**TRPV2 – Transient receptor potential cation channel subfamily V member 2 in Homo sapiens (entries 1 to 167 of 335)**

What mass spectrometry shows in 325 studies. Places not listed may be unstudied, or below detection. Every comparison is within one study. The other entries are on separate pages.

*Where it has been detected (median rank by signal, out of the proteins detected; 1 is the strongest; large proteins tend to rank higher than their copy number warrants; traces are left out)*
- cardiac endothelial cells	#460 of 8400 (1 study)
- K029A cells	#410 of 6600 (1 study)
- valve interstitial cells	#480 of 7600 (1 study)
- lung endothelial cells	#600 of 8500 (1 study)
- SK-MEL-28 cells	#610 of 7000 (2 studies, 520 to 700)
- MDA-MB-435 cells	#330 of 2000 (1 study)
- kidney endothelial cells	#760 of 8500 (1 study)
- SU.86.86 cells	#750 of 7900 (1 study)
- skin-derived mast cells	#600 of 4100 (1 study)
- liver endothelial cells	#890 of 8400 (1 study)
- mature monocyte-derived dendritic cells (Homo sapiens with human herpesvirus 2)	#610 of 3800 (1 study)
- monocyte-derived mature dendritic cells (Homo sapiens with Human alphaherpesvirus 1)	#640 of 3900 (1 study)
- 451Lu cells	#670 of 4000 (1 study)
- osteoblasts	#900 of 7100 (1 study)
- microglia	#930 of 7200 (1 study)
- iPSC-derived macrophages	#740 of 4500 (4 studies, 350 to 1200)
- macrophages	#700 of 3600 (2 studies, 300 to 1100)
- monocyte-derived mature dendritic cells (Homo sapiens with Human alphaherpesvirus 2)	#740 of 3900 (1 study)
- MRC-5 cells (Homo sapiens with Simian adenovirus Y25 with Severe acute respiratory syndrome coronavirus 2)	#940 of 5900 (1 study)
- hepatic stellate cells	#1000 of 6400 (1 study)
- endothelial cells	#420 of 1000 (1 study)
- adipose tissue mast cells	#730 of 3000 (1 study)
- aortic endothelial cells	#1200 of 8600 (1 study)
- mature monocyte-derived dendritic cells (Homo sapiens with human herpesvirus 1)	#840 of 3800 (1 study)
- SK-MEL-2 cells	#1100 of 6600 (1 study)
- tumor pericytes	#1000 of 5600 (1 study)
- myospheres	#740 of 2500 (1 study)
- monocyte-derived mature dendritic cells	#940 of 3900 (1 study)
- monocyte-derived macrophages	#930 of 3900 (10 studies, middle half 530 to 1500)
- lung microvascular endothelial cells	#1000 of 4600 (1 study)
- 1BR3-hTERT cells	#1300 of 7400 (1 study)
- PSN1 cells	#1500 of 8900 (1 study)
- skin mast cells	#860 of 2900 (1 study)
- mature monocyte-derived dendritic cells	#980 of 3800 (1 study)
- cholangiocytes	#1400 of 7500 (1 study)
- HFE145 cells	#830 of 2400 (1 study)
- proximal tubular epithelial cells	#1400 of 6400 (1 study)
- H1299 cells	#1500 of 7500 (2 studies, 960 to 2100)
- OMM2.3 cells	#1000 of 3300 (1 study)
- placenta barrier model	#1500 of 7000 (1 study)
- kidney tubular epithelial cells	#1800 of 9200 (1 study)
- HT-1080 cells	#1300 of 5000 (5 studies, 1200 to 2100)
- iPSC-derived endothelial cells	#1500 of 6700 (1 study)
- granulosa cells	#1400 of 4600 (3 studies, 1100 to 1600)
- 3D bone model	#1200 of 3300 (1 study)
- WM239A cells	#1700 of 7200 (1 study)
- HCCLM3 cells	#1600 of 5800 (1 study)
- bone marrow mesenchymal stem cells	#1600 of 5500 (2 studies, 1300 to 1900)
- carotid atherosclerotic plaque	#1400 of 4400 (1 study)
- MRC-5 cells	#1500 of 4700 (2 studies, 970 to 2000)
- T2 cells	#1500 of 4700 (1 study)
- Kasumi-1 cells	#1500 of 4500 (1 study)
- giant cell tumor of bone cells	#1900 of 7000 (1 study)
- blood outgrowth endothelial cells	#2100 of 8300 (1 study)
- WM-266-4 cells	#1100 of 2500 (1 study)
- cardiac fibroblasts	#1500 of 3900 (1 study)
- NCI-H929 cells	#2200 of 8500 (1 study)
- monocyte-derived dendritic cells	#1100 of 2100 (1 study)
- KGN cells	#1500 of 4100 (3 studies, 1400 to 1800)
- cancer-associated fibroblasts	#2000 of 6700 (2 studies, 720 to 3200)
- HFFF-TERT fibroblasts (Homo sapiens with Human betaherpesvirus 5)	#1900 of 6200 (1 study)
- liver sinusoidal endothelial cells	#2000 of 6800 (1 study)
- HFFF-TERT fibroblasts (Homo sapiens with Vaccinia virus)	#2100 of 6900 (2 studies)
- HFFF-TERT fibroblasts	#2200 of 6900 (2 studies)
- HFF-1 cells (Homo sapiens with Human betaherpesvirus 5)	#1900 of 5100 (1 study)
- CD8+ T cell clones	#1400 of 2800 (1 study)
- Tig120 fibroblasts	#1600 of 3500 (1 study)
- bronchoalveolar lavage fluid	#1200 of 1800 (1 study)
- circulating osteoprogenitor cells	#1400 of 2900 (1 study)
- brain endothelial cells	#2500 of 8500 (1 study)
- dermal fibroblasts	#1900 of 5000 (7 studies, 690 to 3500)
- CD4+ T cells	#2400 of 7700 (2 studies, 1700 to 3200)
- skin fibroblasts	#2000 of 5100 (4 studies, 1000 to 3300)
- LP-1 cells	#2600 of 8100 (1 study)
- TIG-3 cells	#2400 of 6700 (1 study)
- fibroblasts (Homo sapiens with Murine respirovirus)	#2500 of 7300 (1 study)
- iPSC-derived microglia	#2000 of 4800 (4 studies, 1500 to 3600)
- CD4+CCR6+ T cells	#2100 of 5000 (1 study)
- HPNE cells	#2100 of 4900 (1 study)
- prefrontal cortex	#2700 of 8500 (1 study)
- trophoblast stem cells	#2200 of 5200 (2 studies, 1100 to 3200)
- fibroblasts	#2500 of 7000 (4 studies, 2300 to 3300)
- K562 cells	#2500 of 6500 (18 studies, middle half 1800 to 3000)
- MelJuSo cells	#2500 of 6700 (1 study)
- HFFF2 cells (Homo sapiens with Human betaherpesvirus 5)	#2600 of 6800 (1 study)
- OMM2.5 cells	#1800 of 3400 (1 study)
- AML cells	#2400 of 6000 (3 studies, 2100 to 2700)
- UPMM2 cells	#1700 of 3000 (1 study)
- aortic valve	#2000 of 3800 (1 study)
- fibroblasts (Homo sapiens with Human betaherpesvirus 5)	#2600 of 6900 (1 study)
- adipose-derived stem cells	#1800 of 3100 (1 study)
- WI-38 cells	#1600 of 2500 (1 study)
- VL-17A cells	#2500 of 6100 (1 study)
- Huh7 cells (Homo sapiens with Severe acute respiratory syndrome coronavirus 2)	#2100 of 4200 (1 study)
- T24 cells	#2800 of 7700 (2 studies, 880 to 4800)
- fibroblasts (Homo sapiens with human cytomegalovirus)	#2600 of 6600 (1 study)
- bone marrow mesenchymal stromal cells	#2300 of 4800 (2 studies, 2200 to 2400)
- T cells	#2100 of 4200 (4 studies, 1600 to 2600)
- coronary artery smooth muscle cells	#2000 of 3600 (2 studies, 1700 to 2200)
- blood	#1900 of 3400 (1 study)
- pancreatic tumor	#2900 of 7600 (1 study)
- skeletal muscle myotubes	#1900 of 3300 (1 study)
- SW480 cells	#2900 of 7200 (6 studies, 1300 to 5400)
- TEX cells	#2800 of 6800 (1 study)
- HFFF2 cells	#2800 of 6700 (1 study)
- epithelial cells	#1900 of 2900 (1 study)
- naive T cells	#2600 of 5400 (1 study)
- hCMEC/D3 cells	#2600 of 5500 (2 studies, 2000 to 3200)
- memory T cells	#2600 of 5500 (1 study)
- CD4+ CAR-T cells	#2500 of 5100 (1 study)
- dermal lymphatic endothelial cells	#2400 of 4600 (1 study)
- neutrophils	#1900 of 2900 (3 studies, 1900 to 3300)
- mesenchymal stem cells	#3000 of 6900 (2 studies, 2300 to 3700)
- tumor-associated macrophages	#2500 of 4700 (2 studies, 960 to 4000)
- HFF-1 cells	#2700 of 5400 (3 studies, 2300 to 5800)
- SK-MEL-147 cells	#3200 of 8000 (1 study)
- perirhinal cortex	#2600 of 4900 (1 study)
- Panc-1 cells	#3000 of 6800 (4 studies, 2200 to 4800)
- NCI-H1975 cells	#2000 of 3000 (1 study)
- melanoma	#3200 of 7400 (2 studies, 2100 to 4200)
- spleen	#2100 of 3200 (1 study)
- LX-2 cells	#3200 of 7300 (2 studies, 2900 to 3500)
- cerebral cortex	#2900 of 6100 (2 studies, 2600 to 3300)
- entorhinal cortex	#2600 of 4800 (1 study)
- bile duct	#2600 of 4600 (1 study)
- AMO-1 cells	#2800 of 5300 (1 study)
- CD8+ CAR-T cells	#3000 of 6400 (1 study)
- hippocampus	#2800 of 5300 (1 study)
- OCI-AML3 cells	#2800 of 5200 (2 studies, 1600 to 4000)
- mobilized peripheral blood CD34+ cells	#3500 of 8300 (1 study)
- JJN-3 cells	#3600 of 8400 (1 study)
- SNU-387 cells	#3200 of 6300 (2 studies, 3000 to 3300)
- NALM-6 cells	#3600 of 8100 (1 study)
- HFFF-TERT fibroblasts (Homo sapiens with human cytomegalovirus)	#3100 of 5800 (1 study)
- CA1 region of hippocampus	#3000 of 5300 (1 study)
- MNT-1 cells	#3100 of 5800 (2 studies, 2300 to 3900)
- activated CD4+ T cells	#2400 of 3400 (1 study)
- renal proximal tubular epithelial cells	#3300 of 6400 (1 study)
- SD-1 cells	#3100 of 5700 (1 study)
- peripheral blood mononuclear cells	#3200 of 6100 (4 studies, 2200 to 4000)
- myotubes	#2500 of 3700 (2 studies, 1700 to 3300)
- SK-MEL-239 cells	#2900 of 4700 (1 study)
- THP-1 cells	#3000 of 5100 (7 studies, 1400 to 4100)
- blood neutrophils	#2700 of 4100 (5 studies, 1600 to 3000)
- acute myeloid leukemia cells	#2800 of 4300 (1 study)
- induced neurons	#3800 of 8100 (2 studies, 3200 to 4400)
- A375R cells	#3200 of 5600 (1 study)
- H460 cells	#3400 of 6500 (1 study)
- adrenal gland	#3500 of 6900 (2 studies, 2700 to 4300)
- THP-1 macrophages (Homo sapiens with Vaccinia virus)	#3600 of 7200 (1 study)
- liver	#3000 of 4700 (3 studies, 2000 to 4600)
- peripheral blood leukocytes	#2700 of 4100 (1 study)
- renal proximal tubular epithelial cells (Homo sapiens with BK polyomavirus)	#3400 of 6400 (1 study)
- dental pulp stem cells	#2900 of 4400 (1 study)
- A375 cells	#3400 of 6200 (10 studies, middle half 3100 to 3800)
- THP-1 cells (Homo sapiens with Semliki Forest virus)	#3100 of 4900 (1 study)
- tonsil	#3100 of 5000 (1 study)
- IMR-90 cells	#3800 of 7500 (1 study)
- AC16 cells (Homo sapiens with Severe acute respiratory syndrome coronavirus 2)	#2900 of 4400 (1 study)
- astrocytes (Homo sapiens with Human immunodeficiency virus 1 with Severe acute respiratory syndrome coronavirus 2)	#3300 of 5600 (1 study)
- KBM-7 cells	#3900 of 7500 (1 study)
- MEG-01 cells	#3800 of 7300 (2 studies, 3500 to 4100)
- peripheral blood leukemia cells	#3400 of 5700 (2 studies, 3100 to 3700)
- dermal microvascular endothelial cells	#3700 of 6700 (2 studies, 3200 to 4100)
- temporal artery	#2900 of 4200 (1 study)
- AML blasts	#3400 of 5800 (2 studies, 3300 to 3600)
- cultured cancer cells	#4100 of 8300 (1 study)